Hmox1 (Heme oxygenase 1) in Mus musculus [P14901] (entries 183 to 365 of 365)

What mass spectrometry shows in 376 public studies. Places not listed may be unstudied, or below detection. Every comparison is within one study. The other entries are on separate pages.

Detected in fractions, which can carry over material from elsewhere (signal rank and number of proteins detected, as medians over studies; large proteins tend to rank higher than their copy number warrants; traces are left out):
• stem cells, chromatin; #980 of 4600 (1 study)
• primary hepatocytes, culture medium; #830 of 2900 (1 study)
• embryonic stem cells, cytosol; #920 of 3300 (1 study)
• mesothelial cells, membranes; #1300 of 6000 (1 study)
• small intestinal epithelial cells, cytosol; #1300 of 4900 (1 study)
• C2C12 cells, cytoplasm; #1600 of 6900 (1 study)
• bone marrow neutrophils, neutrophil extracellular traps; #1400 of 4600 (1 study)
• bone marrow, cytoplasm; #1900 of 7300 (1 study)

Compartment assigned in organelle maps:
• endoplasmic reticulum and golgi apparatus; E14TG2a cells
• plasma membrane (UniProt gives endoplasmic reticulum); liver

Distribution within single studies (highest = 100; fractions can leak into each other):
• spleen 100, lung 11
• cultured microglia 100, BV-2 cells 29, microglia 1
• spleen 100, bone marrow 46, subcutaneous white adipose tissue 10, gonadal adipose tissue 10, down to large intestine 2
• fractions of neural stem cells: nucleus 100, whole 80, cytosol 38

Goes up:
• 50 uM H2O2 for 6 h vs untreated [mouse 661W photoreceptor-derived cells]: 2-fold (n=3)
• 50 uM H2O2 for 12 h vs untreated [mouse 661W photoreceptor-derived cells]: 1.4-fold (n=3)
• trametinib plus nintedanib (7 days) vs untreated [secreted proteins in concentrated culture supernatant of mouse 9091 pancreatic cancer cells]: quantified only in 9091 day 7 (n=3)
• smooth muscle Srf knockout vs Cre-negative control [whole aorta of Srf-floxed mice treated with tamoxifen]: 1.9-fold (n=6)
• angiotensin II infusion vs no angiotensin II, in control mice [whole aorta of Srf-floxed mice treated with tamoxifen]: 2.1-fold (n=6)
• urban PM0.2 (50 µg/ml, 24 h) vs vehicle [primary adult astrocyte cultures from cortex of adult C57BL/6J mice]: 2.5-fold (n=5)
• MYCi361 vs untreated, both activated [primary B cells from mouse lymph nodes]: 8.3-fold (n=3)
• activated vs naive [primary B cells from mouse lymph nodes]: quantified only in Activated control (n=3)
• Compound 27 Elovl1 inhibitor (5 days) vs vehicle [cytoplasmic fraction of bone marrow cells from INR leukemic mice co-cultured with bone marrow endothelial cells]: 2.1-fold (n=3)
• LPS (24 h) vs untreated, wild type [bone marrow-derived macrophages from mice]: 7.1-fold (n=3)
• LPS (48 h) vs untreated, wild type [bone marrow-derived macrophages from mice]: 8.9-fold (n=3)
• CpdA with LPS vs LPS alone [bone marrow-derived macrophages of C57BL/6 mice differentiated in culture with CSF1]: 2.3-fold (n=3)
• LPS and IFN-gamma (M1-like) vs IL-4 (M2-like) polarisation [bone marrow-derived macrophages from C57BL/6 mice differentiated in culture with M-CSF]: 2.5-fold (n=3)
• PGN4.9 nanoadjuvant vs no nanoadjuvant, in IL-4-polarised macrophages [bone marrow-derived macrophages from C57BL/6 mice differentiated in culture with M-CSF]: 2.3-fold (n=3)
• sorafenib vs DMSO [C2C12 mouse myotubes]: 3.1-fold (n=3)
• Acly shRNA knockdown vs control [mouse C3H10T1/2 cells]: 2.1-fold (n=3)
• CD3/CD28 activation for 24 h vs non-stimulated, empty vector [primary CD4+ T cells from mice transduced with an empty vector]: 2.6-fold (n=4)
• CD3/CD28 activation for 48 h vs non-stimulated, empty vector [primary CD4+ T cells from mice transduced with an empty vector]: 4.8-fold (n=4)
• SGC-0946 vs DMSO [mouse CD8 T cells activated and expanded in culture for 8 days]: 2.6-fold (n=4)
• wild-type C. rodentium-attached cells (6 dpi) vs uninfected [EpCAM+ colonic epithelial cells sorted from distal colon of C57BL/6 mice]: 6.1-fold (n=3)
• CRM12 C. rodentium-attached cells (6 dpi) vs uninfected [EpCAM+ colonic epithelial cells sorted from distal colon of C57BL/6 mice]: 5.7-fold (n=3)
• C. rodentium-attached vs non-attached cells, wild-type infection at 6 dpi [EpCAM+ colonic epithelial cells sorted from distal colon of C57BL/6 mice]: 2.1-fold (n=3)
• C. rodentium-attached vs non-attached cells, CRM12 infection at 6 dpi [EpCAM+ colonic epithelial cells sorted from distal colon of C57BL/6 mice]: 1.7-fold (n=3)
• Usp30 knockout vs wild type, IL-2 maintained [in vitro activated cytotoxic T lymphocytes from mouse, maintained in IL-2]: 2.2-fold (n=4)
• Usp30 knockout vs wild type, both restimulated with anti-CD3 for 4.5 h [in vitro activated cytotoxic T lymphocytes from mouse, maintained in IL-2]: 2.7-fold (n=4)
• Usp30 knockout vs wild type, both restimulated with anti-CD3 for 4.5 h plus cycloheximide [in vitro activated cytotoxic T lymphocytes from mouse, maintained in IL-2]: 2.1-fold (n=4)
• Hpb infection (day 14) vs naive, in mast cell ST2 cKO mice [duodenum of adult MCPT5Cre x ST2f/f mast cell ST2 conditional knockout mice]: quantified only in cKO infected (n=4)
• CYLD-deficient vs wild-type, day 3 of reprogramming [mouse embryonic fibroblasts and early iPSC colonies during reprogramming with Yamanaka factors]: 2.9-fold (n=3)
• 0.5 mM glyoxal (24 h) vs untreated [SV40-immortalized mouse embryonic fibroblasts]: 16-fold (n=4)
• 2 mM glyoxal (8 h) vs untreated [SV40-immortalized mouse embryonic fibroblasts]: 4.7-fold (n=5)
• LB100 vs control shRNA without drug, both after 3 h telomere uncapping at 37 °C [TRF2ts Trf2-/-;p53-/- mouse embryonic fibroblasts]: 2.9-fold (n=3)
• Lonp1 siRNA knockdown vs non-targeting siRNA, both in Clpp knockout cells [immortalized mouse embryonic fibroblasts]: 1.6-fold (n=3)
• 24 h of epiblast-like cell induction vs untreated [mouse embryonic stem cells (E14TG2a) differentiated towards epiblast-like cells]: 2.1-fold (n=4)
• 48 h of epiblast-like cell induction vs untreated [mouse embryonic stem cells (E14TG2a) differentiated towards epiblast-like cells]: 2.5-fold (n=4)
• epiblast-like stem cells (72 h) vs 2iL ground state [mouse E14Tg2a embryonic stem cells]: 2.1-fold (n=3)
• 2iL to serum/LIF for 1 day vs 2iL [mouse E14Tg2a embryonic stem cells]: 2.6-fold (n=3)
• 2iL to serum/LIF for 3 days vs 2iL [mouse E14Tg2a embryonic stem cells]: 2.2-fold (n=3)
• epiblast-like cells (48 h differentiation) vs naive embryonic stem cells, both wild type [epiblast-like cells differentiated for 48 h from mouse J1 embryonic stem cells vs naive mouse J1 embryonic stem cells cultured in 2i/LIF]: 2.1-fold (n=3)
• 8 weeks high-fat diet vs 8 weeks regular chow [epididymal visceral white adipose tissue of mice]: 8.9-fold (n=5)
• 4 weeks high-fat diet then 4 weeks chow vs 8 weeks regular chow [epididymal visceral white adipose tissue of mice]: 17-fold (n=5)
• Ctu1 knockout vs control, both with 50 nM rapamycin [mouse EPP2 pancreatic cancer cells with doxycycline-induced Cas9]: 1.6-fold (n=5)
• Elp3 knockout vs control, both with 50 nM rapamycin [mouse EPP2 pancreatic cancer cells with doxycycline-induced Cas9]: 1.8-fold (n=5)
• 48 h vs 0 h [mouse embryonic stem cell-derived gastruloids]: 2.7-fold (n=3)
• medium from Atg7 knockout adipocytes vs medium from wild type adipocytes, both on high-fat diet [medium conditioned for 24 h by gonadal white adipose tissue adipocytes from high-fat-diet-fed mice]: 2.2-fold (n=4)
• 0.3 µM remdesivir plus 6 µM ivermectin vs infected DMSO control [mouse H2.35 liver epithelial cells]: 10-fold (n=3)
• 6 µM ivermectin vs infected DMSO control [mouse H2.35 liver epithelial cells]: 6.2-fold (n=3)
• 10 µM remdesivir vs infected DMSO control [mouse H2.35 liver epithelial cells]: 5.1-fold (n=3)
• remdesivir plus ivermectin vs 0.3 µM remdesivir alone, both infected [mouse H2.35 liver epithelial cells]: 5-fold (n=3)
• 6-AN/Cys@ZIF-8 (24 h) vs untreated [mouse Hepa1-6 hepatoma cells]: 21-fold (n=4)
• hypoxia (10% O2) 24 h vs normoxia [mouse HL-1 cardiomyocyte cells]: 78-fold (n=3)
• hypoxia (10% O2) 48 h vs normoxia [mouse HL-1 cardiomyocyte cells]: 23-fold (n=3)
• day 4 neutrophils vs day 0 progenitors, control cells [neutrophils differentiated from mouse Hoxb8 cells for 4 days vs mouse Hoxb8 cell-derived progenitors, before differentiation]: quantified only in d4 control (n=3)
• LPS (24 h) vs untreated, in wild type cells [immortalized adult-derived mouse microglial (IMG) cells]: 3-fold (n=3)
• LPS (24 h) vs untreated, in Kdm5b knockout cells [immortalized adult-derived mouse microglial (IMG) cells]: 2.4-fold (n=3)
• LPS (12 h) vs untreated [immortalised bone marrow-derived macrophages (iBMDM) from mice, control sgRNA]: 2.2-fold (n=4)
• Pam3CSK4 (100 ng/mL, 6 h) vs untreated [immortalized bone-marrow-derived macrophages from mice]: 3.5-fold (n=3)
• extracellular Kdo2-lipid A (1 ng/mL, 24 h) vs untreated [immortalized bone-marrow-derived macrophages from mice]: 3.3-fold (n=3)
• transfected Kdo2-lipid A (1 ng/mL, 24 h) vs untreated [immortalized bone-marrow-derived macrophages from mice]: 2.1-fold (n=3)
• Pam3CSK4 priming then transfected Kdo2-lipid A vs untreated [immortalized bone-marrow-derived macrophages from mice]: 3.2-fold (n=3)
• Pam3CSK4 priming then transfected lipid IVa vs untreated [immortalized bone-marrow-derived macrophages from mice]: 2-fold (n=3)
• wild-type Citrobacter rodentium infection vs uninfected [intestinal epithelial cells isolated from the colon of mice]: 1.5-fold (n=2)
• Mycobacterium tuberculosis infection (MOI 5, 24 h) vs uninfected [J774.2 mouse macrophage cells]: 2.1-fold (n=3)
• sepsis-associated acute kidney injury vs sepsis without kidney injury, both 24 h after LPS [kidney of adult male C57BL/6 mice]: 6.1-fold (n=6)
• ischemia-reperfusion injury vs sham, both on control diet [kidney of male mice]: 10-fold (n=3)
• ischemia-reperfusion injury vs sham, both on methionine-deprived diet [kidney of male mice]: 6.1-fold (n=3)
• Slc33a1 knockout with empty vector vs Slc33a1 cDNA add-back [Slc33a1 knockout KPK mouse lung cancer cells]: 1.4-fold (n=3)
• postnatal day 1 vs embryonic day 15.5, wild type [whole lenses of postnatal day 1 C57BL/6J mice vs whole lenses of embryonic day 15.5 C57BL/6J mice]: 3.3-fold (n=3)
• postnatal day 30 vs postnatal day 1, wild type [whole lenses of postnatal day 30 C57BL/6J mice vs whole lenses of postnatal day 1 C57BL/6J mice]: 2.3-fold (n=3)
• Slc6a6 (TauT) knockout vs wild type [Lin-negative leukemia stem cells sorted from spleens of leukemic mice]: 1.6-fold (n=5)
• Apc/Smad4 intestinal cancer cachexia vs wild-type littermates, females [liver of C57BL/6N-background mice]: 1.5-fold (n=2)
• Apc/Smad4 intestinal cancer cachexia vs wild-type littermates, males [liver of C57BL/6N-background mice]: 1.5-fold (n=2)
• CDAHFD vs regular chow [liver of mice]: 2.9-fold (n=6)
• CCl4 vs olive oil control [liver of male C57BL/6 mice]: 1.9-fold (n=3)
• hepatocyte Tsc1 knockout with RagA GTP vs wild type [livers of adult female mice after 24 h fasting]: 1.6-fold (n=4)
• advanced NASH (fibrotic) vs normal [liver of mice]: 1.6-fold (n=8)
• liver-specific Lonp1 knockout vs wild type [liver of mice]: 3.2-fold (n=3)
• partial hepatectomy vs control [liver of mice]: 1.8-fold (n=7)
• bleomycin (21 days) vs PBS, in wild type [lung of adult C57BL/6J mice]: 1.4-fold (n=3)
• 450 mOsm/l medium vs 350 mOsm/l control, both at 37 °C [quiescent primary lung fibroblasts from mice, grown to confluence in culture]: 1.7-fold (n=2)
• Neisseria OMVs (50 µg/mL, 24 h) vs PBS [mouse macrophages in culture]: 4.4-fold (n=3)
• LPS (100 ng/ml, 24 h) vs untrained [macrophages differentiated in culture from mouse Hoxb8 progenitors with M-CSF]: 1.5-fold (n=4)
• osmotic stress (sucrose 450 mosm/L, 24 h) vs control medium, both mock transfected [mouse embryonic fibroblast (MEF) cells]: 4.3-fold (n=5)
• osmotic stress (sucrose 450 mosm/L, 24 h) vs control medium, both Bpgm knockdown [mouse embryonic fibroblast (MEF) cells]: 3.4-fold (n=5)
• APP NL-G-F knock-in vs wild type, 6 months old [CD11b-positive microglia isolated from cerebrum of mice]: 1.7-fold (n=3)
• APP NL-G-F knock-in vs wild type, 12 months old [CD11b-positive microglia isolated from cerebrum of mice]: 2.3-fold (n=3)
• Cln3Δex7/8 homozygous vs control, at 12 months of age [acutely isolated (CD11b MACS) microglia from mice]: 1.5-fold (n=4)
• RNF185 shRNA knockdown vs empty pLKO vector control [mouse prostate cancer MPC3 cells]: 1.9-fold (n=3)
• CpG vs mock [MutuDC dendritic cell line from mouse]: 3.2-fold (n=3)
• Mettl9 knockout vs wild type [neural stem cells differentiated in culture from mouse E14 embryonic stem cells]: 3.1-fold (n=3)
• valinomycin vs vehicle [mouse NIH-3T3 fibroblasts]: 28-fold (n=3)
• anoxia vs normoxia, both in soft collagen matrix [NIH 3T3 mouse fibroblasts embedded in 3D collagen type I matrices]: 2.3-fold (n=3)
• anoxia vs normoxia, both in stiff collagen matrix [NIH 3T3 mouse fibroblasts embedded in 3D collagen type I matrices]: 2-fold (n=3)
• cerulein-induced acute pancreatitis vs sham [pancreas of mice]: 3.6-fold (n=6)
• beta-cell Vps41 knockout vs floxed control [pancreatic islets of female mice]: quantified only in Knockout (n=3)
• BSO vs untreated, in Txnrd1 knockout cells [mouse Pfa1 cells]: 2.2-fold (n=5)
• BSO for 14 h vs untreated, in Txnrd1 knockout cells [mouse Pfa1 cells]: 2.1-fold (n=5)
• 24 h 2D culture of primary hepatocytes vs whole liver [primary hepatocytes isolated from liver of adult male C57BL/6NTac mice and 2D-cultured vs liver of adult male C57BL/6NTac mice]: 17-fold (n=8)
• IFN-γ and LPS (24 h) vs untreated [mouse RAW264.7 macrophage cell line]: 29-fold (n=3, technical repeats)
• LPS vs untreated, in ROSA control knockout cells [RAW264.7-Dox-Cas9 mouse macrophage cells with Cas9 induced by doxycycline]: 2-fold (n=3)
• Jing Guan Fang extract plus LPS vs LPS alone [mouse RAW 264.7 macrophage cells]: 3.5-fold (n=3)
• hypoxia vs normoxia, wild type [murine T cells]: 2.8-fold (n=4)
• human aromatase overexpression (AROM+) vs wild type [testis of 11-month-old male mice]: 2.5-fold (n=3)
• high-fat diet vs control diet [visceral white adipose tissue of adult male C57BL/6 mice]: 3-fold (n=6)
• IL-1β and IL-23 (psoriatic) vs IL-7 alone (homeostatic) [in vitro-expanded IL-17-producing γδ T cells from mouse lymph nodes]: 1.7-fold (n=12)

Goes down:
• quizartinib (24 h) vs untreated [mouse Ba/F3 cells expressing FLT3-ITD with the insertion in the juxtamembrane domain]: 1.6-fold (n=4)
• quizartinib (24 h) vs untreated [mouse Ba/F3 cells expressing FLT3-ITD with the insertion in the tyrosine kinase domain]: 1.5-fold (n=4)
• mTOR inhibitor (5 days) vs normal E4.5 [single pre-implantation mouse embryos]: 1.6-fold (n=4)
• bispecific anti-sclerostin/DKK1 antibody vs vehicle, in chronic kidney disease mice [tibial bone marrow of adult male C57BL/6JCrl mice]: 1.6-fold (n=5)
• Spg11 knockout vs wild type, both after LPS priming and intracellular LPS [20,000×g organelle pellet of bone marrow-derived macrophages from mice]: 1.8-fold (n=4)
• FOXK1 overexpression vs empty vector, both activated with CD3/CD28 for 48 h [primary CD4+ T cells from mice transduced with a Foxk1 vector vs primary CD4+ T cells from mice transduced with an empty vector]: 1.9-fold (n=4)
• CD3/CD28 stimulation for 48 h vs not stimulated, Foxk1 knockout [CD8+ T cells from wild-type mice]: 1.7-fold (n=4)
• EGF + bFGF vs bFGF alone (10-day culture) [astrocytes cultured from postnatal cerebral cortex of C57BL/6J mice]: 1.7-fold (n=4)
• Beng50 vs untreated, wild-type cells [cultured mouse cells with wild-type ZNG1]: 1.6-fold (n=4)
• cycloheximide vs none, during 4.5 h anti-CD3 restimulation, wild type [in vitro activated cytotoxic T lymphocytes from mouse, maintained in IL-2]: 3.5-fold (n=4)
• cycloheximide vs none, during 4.5 h anti-CD3 restimulation, Usp30 knockout [in vitro activated cytotoxic T lymphocytes from mouse, maintained in IL-2]: 4.3-fold (n=4)
• oxaliplatin (50 uM, 48 h) vs vehicle [cultured dorsal root ganglion explants of adult wild-type mice]: 2.5-fold (n=4)
• oxaliplatin (25 uM, 48 h) vs vehicle [cultured dorsal root ganglion explants of adult wild-type mice]: 1.8-fold (n=4)
• day 3 vs day 0 of reprogramming, wild-type [mouse embryonic fibroblasts and early iPSC colonies during reprogramming with Yamanaka factors]: 4.3-fold (n=3)
• day 3 vs day 0 of reprogramming, CYLD-deficient [mouse embryonic fibroblasts and early iPSC colonies during reprogramming with Yamanaka factors]: 2.5-fold (n=3)
• CLPP siRNA vs non-targeting control siRNA [mouse embryonic fibroblasts]: 1.5-fold (n=4)
• 1.5 mM IMT (48 h) vs untreated control [mouse embryonic fibroblasts]: 1.9-fold (n=4)
• 2i + LIF medium vs serum + LIF medium [46C mouse embryonic stem cells]: 1.8-fold (n=2)
• mTOR inhibitor (24 h) vs untreated [mouse E14 embryonic stem cells]: 2-fold (n=3)
• mTOR inhibitor (48 h) vs untreated [mouse E14 embryonic stem cells]: 2.7-fold (n=3)
• 50 nM rapamycin (40 h) vs DMSO in control cells [mouse EPP2 pancreatic cancer cells with doxycycline-induced Cas9]: 2.1-fold (n=5)
• 96 h vs 0 h [mouse embryonic stem cell-derived gastruloids]: 2.4-fold (n=3)
• 120 h vs 0 h [mouse embryonic stem cell-derived gastruloids]: 2.7-fold (n=3)
• MHV-A59 infection vs uninfected, both with DMSO vehicle [mouse H2.35 liver epithelial cells]: 6.5-fold (n=3)
• CCDC134 knockout vs control sgRen [Hoxb8-immortalized myeloid progenitors from C57BL/6 mice differentiated into macrophages in culture]: 1.5-fold (n=4)
• Kdm5b knockout pool vs wild type, both with 50 mM ethanol for 24 h [immortalized adult-derived mouse microglial (IMG) cells]: 1.9-fold (n=3)
• extracellular lipid IVa vs extracellular Kdo2-lipid A (1 ng/mL, 24 h) [immortalized bone-marrow-derived macrophages from mice]: 2.9-fold (n=3)
• LPS (6 h) vs untreated [immortalized mouse macrophages (wild type)]: 1.8-fold (n=3)
• LPS (6 h) vs untreated, in MARCKS knockout cells [immortalized mouse macrophages with CRISPR MARCKS knockout]: 1.7-fold (n=3)
• Foxn1 overexpression vs GFP control, both in hypoxia [cultured mouse keratinocytes co-cultured with dermal fibroblasts]: 2-fold
• 4 weeks vs 1 week of age [kidney of C57BL/6J mice]: 1.7-fold (n=10)
• methionine-deprived diet vs control diet, both after ischemia-reperfusion injury [kidney of male mice]: 1.8-fold (n=3)
• ethanol vs untreated, in Bbs4 knockout cells [mouse kidney medullary (KM) cells]: quantified only in Bbs4 KO untreated (n=3)
• K6W-Ub transgenic vs wild type, at postnatal day 1 [whole lenses of postnatal day 1 C57BL/6J mice]: 4-fold (n=3)
• NPLC0393 vs no NPLC0393, both with CCl4 [liver of male C57BL/6 mice]: 1.7-fold (n=3)
• 4 weeks vs 1 week of age [liver of C57BL/6J mice]: 5.1-fold (n=10)
• poly(I:C) (10 µg/ml, 24 h) vs untrained [macrophages differentiated in culture from mouse Hoxb8 progenitors with M-CSF]: 2.5-fold (n=4)
• IL-4 vs untreated [cultured primary mouse mast cells]: 1.8-fold (n=4)
• IgE and IL-4 vs untreated [cultured primary mouse mast cells]: 2.4-fold (n=4)
• IL-4 and IL-33 vs untreated [cultured primary mouse mast cells]: 1.5-fold (n=4)
• GCN2iB vs DMSO, in normal arginine medium [mouse MBEC4 brain microvascular endothelial cells]: 1.8-fold (n=3)
• Ndufs4 knockout vs non-targeting control [allograft tumors of mouse melanoma cells grown in C57BL/6 mice]: 2.9-fold (n=4)
• tetrathiomolybdate (48 h) vs untreated [mouse EO771.ML1 mammary tumour cells]: 1.4-fold
• Erk1 R84H vs wild-type Erk1, day 3 [NIH3T3 mouse fibroblast stable clones expressing human Erk1]: 1.6-fold (n=3)
• 14-week-old vs 4-week-old females [sciatic nerve of C57BL/6J mice]: 1.5-fold (n=3)
• zygotene vs leptotene spermatocytes [sorted male germ cells from mouse testis]: 2-fold (n=3)

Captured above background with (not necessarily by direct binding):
• TurboID-expressing cells vs untransduced cells, both with biotin and PBS [streptavidin pull-downs of biotinylated proteins from BV-2 mouse microglia expressing TurboID alone vs streptavidin pull-downs of biotinylated proteins from untransduced BV-2 mouse microglia]: quantified only in TurboID PBS (n=3)
• EU-labelled vs no-EU control, 2 h of NANOG degradation [EU-RNA click-chemistry pull-downs from mouse embryonic stem cells]: 2.6-fold (n=3)

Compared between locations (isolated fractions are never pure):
• BFP-positive vs reporter-negative cells [FACS-sorted cells from mouse embryonic stem cell-derived gastruloids]: 1.6-fold higher (n=3)
• abscess vs cortex, 4 days post infection [Mus musculus]: quantified only in Abscess 4 dpi (n=3)
• lung vs liver, ZT7 [Mus musculus nuclear extract]: 1.9-fold lower (n=3)
• lung vs liver, ZT10 [Mus musculus nuclear extract]: 2.3-fold lower (n=3)
• nucleus vs cytosol [mouse neural stem cells]: 2.6-fold higher (n=4)
• thymus vs spleen [Mus musculus]: quantified only in spleen (n=3)

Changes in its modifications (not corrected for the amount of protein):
• S14 phosphorylation (P14901): chronic insulin vs untreated, both insulin-stimulated [mouse 3T3-L1 adipocytes differentiated in culture]: 3.2-fold higher (n=4)
• S14 phosphorylation (P14901): dexamethasone vs untreated, both insulin-stimulated [mouse 3T3-L1 adipocytes differentiated in culture]: 33-fold higher (n=4)
• S174 phosphorylation (P14901): chronic insulin vs untreated, both insulin-stimulated [mouse 3T3-L1 adipocytes differentiated in culture]: 1.8-fold higher (n=4)
• S229 phosphorylation (P14901): chronic insulin vs untreated, both insulin-stimulated [mouse 3T3-L1 adipocytes differentiated in culture]: 4-fold higher (n=4)
• S229 phosphorylation (P14901): chronic insulin vs untreated, both unstimulated [mouse 3T3-L1 adipocytes differentiated in culture]: 3.9-fold higher (n=4)
• S229 phosphorylation (P14901): ruxolitinib and EPO vs EPO alone, wild-type JAK2 [mouse Ba/F3 pro-B cells expressing JAK2]: 1.7-fold lower (n=4)
• S242 phosphorylation (P14901): antimycin A vs untreated, both insulin-stimulated [mouse 3T3-L1 adipocytes differentiated in culture]: 1.8-fold lower (n=4)
• S242 phosphorylation (P14901): dexamethasone vs untreated, both unstimulated [mouse 3T3-L1 adipocytes differentiated in culture]: 1.9-fold lower (n=4)
• S242 phosphorylation (P14901): EPO vs untreated, wild-type JAK2 [mouse Ba/F3 pro-B cells expressing JAK2]: 2.2-fold higher (n=4)
• S242 phosphorylation (P14901): HBSS starvation (1 h) vs fed DMEM, in ULK1-re-expressing cells [ULK1/ULK2 double knockout mouse embryonic fibroblasts]: 2.3-fold lower (n=5)
• S242 phosphorylation (P14901): 450 mOsm/l medium vs 350 mOsm/l control, both at 37 °C [quiescent primary lung fibroblasts from mice, grown to confluence in culture]: 1.5-fold higher (n=2)